Mus musculus Pre-B-cell leukemia transcription factor 2 (Pbx2)

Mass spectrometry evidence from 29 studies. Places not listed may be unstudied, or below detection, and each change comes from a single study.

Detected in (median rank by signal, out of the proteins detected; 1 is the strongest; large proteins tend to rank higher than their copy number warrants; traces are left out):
* mast cells	rank 860 of 6600 (1 study)
* somites	rank 2400 of 7500 (1 study)
* head	rank 2300 of 5800 (1 study)
* pancreatic epithelial cells	rank 2500 of 5400 (1 study)
* anterior presomitic mesoderm	rank 3000 of 7500 (1 study)
* posterior presomitic mesoderm	rank 2900 of 7400 (1 study)
* blood progenitor cells	rank 3500 of 8300 (1 study)
* kidney	rank 3800 of 6800 (1 study)
* embryo head	rank 4000 of 7400 (1 study)
* activated B cells	rank 4300 of 7800 (2 studies, 3800 to 4800)
* embryo	rank 3800 of 5700 (1 study)
* CD4+ T cells	rank 4400 of 7200 (2 studies, 4000 to 4900)
* cardiac outflow tract	rank 4300 of 6200 (1 study)
* spleen	rank 4700 of 7100 (2 studies, 4200 to 5100)
* microglia	rank 5200 of 8300 (2 studies, 3900 to 6500)
* spermatogonia	rank 5000 of 7300 (1 study)
* thymus	rank 5300 of 8000 (1 study)

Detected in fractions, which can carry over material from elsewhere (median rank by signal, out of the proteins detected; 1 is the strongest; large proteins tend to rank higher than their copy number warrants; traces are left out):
* embryonic stem cells, nucleus	rank 820 of 3100 (1 study)

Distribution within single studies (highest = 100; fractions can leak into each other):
* microglia 100, BV-2 cells 11, cultured microglia 5

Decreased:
* anti-CD40 + IL-4 (40 h) vs naive, in B cells purified from lymph nodes of adult C57BL/6 mice: 1.9× (n=3)
* anti-IgM (40 h) vs naive, in B cells purified from lymph nodes of adult C57BL/6 mice: 3.1× (n=3)
* anti-IgM + anti-CD40 (40 h) vs naive, in B cells purified from lymph nodes of adult C57BL/6 mice: 3.5× (n=3)
* anti-IgM + anti-CD40 + IL-4 (40 h) vs naive, in B cells purified from lymph nodes of adult C57BL/6 mice: 2.6× (n=3)
* anti-IgM + IL-4 (40 h) vs naive, in B cells purified from lymph nodes of adult C57BL/6 mice: 2.7× (n=3)
* Dot1l knockout vs wild type, in mouse CD8 T cells activated and expanded in culture for 8 days: 1.6× (n=4)
* 48 h of epiblast-like cell induction vs untreated, in mouse embryonic stem cells (E14TG2a) differentiated towards epiblast-like cells: 1.5× (n=4)
* 72 h of epiblast-like cell induction vs untreated, in mouse embryonic stem cells (E14TG2a) differentiated towards epiblast-like cells: 1.5× (n=4)
* Elp3 knockout vs control, both with 50 nM rapamycin, in mouse EPP2 pancreatic cancer cells with doxycycline-induced Cas9: 1.6× (n=5)
* IgE, IL-4 and IL-33 vs untreated, in cultured primary mouse mast cells: 1.5× (n=4)

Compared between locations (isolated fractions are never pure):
* nucleus vs whole cell input, in mouse neural stem cells: 1.6× higher (n=4)

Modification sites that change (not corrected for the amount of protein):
* S151 phosphorylation (O35984): HBSS starvation (1 h) vs fed DMEM, in ULK1-re-expressing cells, in ULK1/ULK2 double knockout mouse embryonic fibroblasts: 1.5× higher (n=5)
* S330 phosphorylation (O35984): insulin stimulation vs no insulin, both untreated, in 3T3-L1 adipocytes differentiated in culture from fibroblasts: 2.6× lower (n=4)
* S330 phosphorylation (O35984): LY2090314 (100 nM, 20 min) vs DMSO, in mouse 3T3-L1 adipocytes differentiated in culture: 8.1× lower (n=4)
* S330 phosphorylation (O35984): insulin (100 nM, 10 min) vs no insulin, in control cells, in mouse 3T3-L1 adipocytes differentiated in culture: 2.1× lower (n=6)
* S330 phosphorylation (O35984): insulin (100 nM, 10 min) vs no insulin, in dexamethasone-treated cells, in mouse 3T3-L1 adipocytes differentiated in culture: 1.7× lower (n=4)
* S330 phosphorylation (O35984): insulin (100 nM, 10 min) vs no insulin, in TNF-treated cells, in mouse 3T3-L1 adipocytes differentiated in culture: 2.2× lower (n=4); this study has 3 more such comparisons
* S330 phosphorylation (O35984): EPO vs untreated, wild-type JAK2, in mouse Ba/F3 pro-B cells expressing JAK2: 2.2× higher (n=4)
* S330 phosphorylation (O35984): HBSS starvation (1 h) vs fed DMEM, in ULK1-re-expressing cells, in ULK1/ULK2 double knockout mouse embryonic fibroblasts: 1.7× higher (n=5)
* S330 phosphorylation (O35984): 4OHT induction of cRAF-ErT2 (2 h) vs non-induced, both with DMSO, in Erk1-knockout, Erk2-null mouse embryonic stem cells expressing analogue-sensitive Erk2 Q103A and inducible cRAF-ErT2: 1.6× lower (n=3)
* S330 phosphorylation (O35984): BVD-523 vs no inhibitor, Erk1 R84S, day 3, in mouse NIH3T3 cell clones stably expressing human Erk1: 3.4× lower (n=3)